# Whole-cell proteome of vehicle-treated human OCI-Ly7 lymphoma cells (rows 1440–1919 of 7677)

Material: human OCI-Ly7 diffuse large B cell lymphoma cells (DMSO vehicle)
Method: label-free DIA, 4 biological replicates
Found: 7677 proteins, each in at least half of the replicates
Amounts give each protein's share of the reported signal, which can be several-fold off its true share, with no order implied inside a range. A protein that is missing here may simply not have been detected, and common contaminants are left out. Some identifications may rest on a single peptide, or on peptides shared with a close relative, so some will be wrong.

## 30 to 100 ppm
ABCB7; ABCF3; ABHD10; ABI1; ACADVL; ACAP2; ACOT13; ACSL3; ACYP1; ADA; ADSS2; AFF3; AGO3/AGO1; AHCYL1/AHCYL2; AKAP13; AKAP8; AKR7A2; ALKBH5; AP1G2; AP1M1; AP2B1; AP2M1; APBB1IP/RAPH1.
APEH; APOL3; AQR/RRP12; ARFGAP2; ARHGAP45; ARL6IP5; ARPC1A; ARPC5L; ATAD3A; ATP2A3; ATP2B4/ATP2B1/ATP2B2/…; ATP6V1C1; ATP6V1E1/ATP6V1E2; ATXN10; AURKA; BABAM1; BCAS2; BCAT1; BCL7A/BCL7B; BICD2; BTF3L4; BUD31; C11orf98.
C1QBP; CADM1; CAMK4/RIPK2; CAPNS1/CAPNS2; CAPZA2; CBFA2T2; CCAR1; CCDC50; CCDC6; CCNA2; CCND3; CD2BP2; CD47; CD48; CD72; CDC123; CDCA8; CDK11B/CDK11A; CDK4; CDKN2AIP; CHEK2; CHERP; CHMP1B.
CHMP2B; CHMP4A; CHTF18/TBCE; CLNS1A; CLPTM1; CMPK1; COG6; COPE; COPS5; COPS7B; COPZ1; CORO1B; COX6B1; CPSF3; CRK; CSNK2A2; CSTF1; CSTF2; CTCF/CTCFL; CTSD; CTSS; CUL1; CUL4B.
CUX1; CWC22; DAXX; DCAF13; DDRGK1; DDX20; DDX23; DDX27; DDX47; DERA; DHX30; DHX36; DHX8/DHX15/DHX16; DIP2A/DIP2C; DNAJC11; DNM1L; DOCK2; DRG1; DSCC1; DSTN; DYNC1I2; EDC4; EEF1E1.
EHD4/EHD1/EHD3; EIF1/EIF1B; EIF2B1; EIF2B2; EIF3M; ELF1; ELMO1; ELP3; EMD; EML4; ENO2; ERGIC1; ERLIN2/ERLIN1; ERO1A/ERO1B; EXOSC4; EXOSC6; FAM107B; FAM114A2; FAM162A; FDX1; FKBP15; FLII; GATAD2A/GATAD2B.
GATAD2B; GINS1; GINS2; GINS3; GINS4; GMPPA; GNE; GNL3; GNPDA1; GPKOW; GRIPAP1; GRK2; GRSF1; GTF2H4; GTSE1; GYG1; HACD3; HARS1; HARS2/HARS1; HDAC2; HDHD3; HDLBP; HEATR3.
HELLS; HIRIP3; HK1; HK2; HLA-DPB1/HLA-DRB1; HMCES; HMGN4; HMOX2; HPS5; HS2ST1; HSPA14; IGBP1; IK; IL16; ILKAP; IQGAP2; IRF3; JPT2; KGD4; KIF2A; KIF2C; KIF4A/KIF4B; KPNA3.
KPNA4/KPNA3; LAMTOR4; LANCL1; LAPTM5; LARP4; LARP7; LEO1; LIMD2; LNPEP; LRBA; LSM7; LYAR; MAGT1; MAIP1; MAN1A1; MAP1LC3B2/MAP1LC3B; MAPK1; MESD; MFAP1; MICOS10; MLEC; MOB1B/MOB1A; MORF4L1.
MPST; MRE11; MRM3; MRPL15; MRPL20; MRPL47; MRPL51; MRPS18B; MRPS22; MRPS28; MRPS30; MRPS34; MRPS9; MTA3; MTAP; MTDH; MVK; MYG1; MYO1G; NCAPG2; NCBP1; NCLN; NCOA5.
NDC80; NDRG3; NDUFA12; NDUFA13; NDUFA4; NDUFA6; NDUFA9; NDUFAF4; NDUFB5; NDUFB7; NDUFS6; NDUFV1; NELFCD; NFS1; NGLY1; NIPSNAP1/NIPSNAP2; NIT2; NKRF; NMD3; NME2P1; NNT; NOA1; NOC2L.
NOL11; NOMO1/NOMO3/NOMO2; NOP14; NOP16; NOP53; NOSIP; NRAS/KRAS/HRAS; NSA2; NSDHL; NT5DC1; NUCB2; NUP133; NUP205; NUP214; NUP37; NUP58; OARD1; OCIAD1; OGDH/OGDHL; OPA1; OTUD6B; OXA1L; OXCT1.
P3H1/P3H2; PAF1; PAM16; PCLAF; PDCD11; PDCL3; PDE12; PDLIM1; PDS5B; PDXK; PEG10; PELP1; PEPD; PEX11B; PFKL; PGM2; PGP; PHF3; PICALM; PINX1; PITPNA; PLAA; PLEK.
PLK1; PLP2; PMPCA; PMVK; PNO1; POLDIP3; POLR1A; POLR2B; POLR2C; POLR2F; PPAT; PPIH; PPIL3; PPP1R18; PPP1R7; PPP2R1B; PPP2R2A; PPP2R5C; PPP6R1; PPP6R3; PPT1; PRKCD; PRRC1.
PSME3IP1; PSMF1; PSPH; PTK2B; PUM1/PUM2; PYCR1; QRICH1; RAB2B/RAB2A; RAB3GAP1; RAB6A; RALGAPA2/RPL26/RPL26L1; RANBP3; RAP1B; RAP2B/RAP2C/RAP2A; RASAL3; RBBP6; RBFOX2/RBFOX1; RBM12; RBM15; RBM22; RBM26; RBM6; RELA.
RHOG; RING1; RIPOR2; RNASEH2A; RNF40; RNH1; RO60; ROMO1; RPAP3; RPP30; RRBP1; RRP1B; RRP8; RSU1; RTCA; RUFY1; SAAL1; SAFB2/SAFB; SAMHD1; SCAF1/PHRF1; SCAMP2; SCAMP3; SCD.
SCFD1; SDHB; SERINC5; SH3GLB1; SHMT1; SKIC8; SKP2; SLC1A5; SLC25A4; SLC2A1; SLK; SLTM; SLU7; SMARCD2; SMS; SMU1; SNRPC; SNX1; SNX27; SNX5; SNX6; SOD2; SORL1.
SP140; SPAST; SPC24; SPC25; SQSTM1; SRM; SRSF4; ST6GAL1; STAG1; STAG2; STAT1; STK24/STK25/STK26; STRN3; STXBP6; SUCLA2; SUCLG2; SUPT6H; SYK; SYMPK; SYPL1; SYVN1; TAB1; TEX10.
TFG; THOC3; THYN1; TK1; TM9SF4; TMA16; TMED3; TMED7; TMED8; TMEM123; TMEM30A; TMEM33; TMEM97; TMOD3; TOP2B; TPM1; TPP1; TPRXL; TPX2; TRAPPC3; TRMT6; TRMT61A; TRNT1.
TTI1; TTLL12; TUBB2A; TUBGCP2; TXNDC12; UBAP2; UBE2G2; UBE2J1; UBE2K; UBLCP1; UBQLN2/UBQLN1; UBR4; UBXN1; UCHL3; UFL1; UQCR10; UQCRQ; USP11; USP16; UTP14A; UTP3; UTP6; VASP.
VAT1; VPS26A; VPS4A; VPS4B; WAS; WBP2; WDHD1; WDR33; WDR36; WDR43; WDR5; WDR70; WDR77; WRNIP1; YKT6; YLPM1; ZC3H11A; ZC3H18; ZNF706; ZRANB2.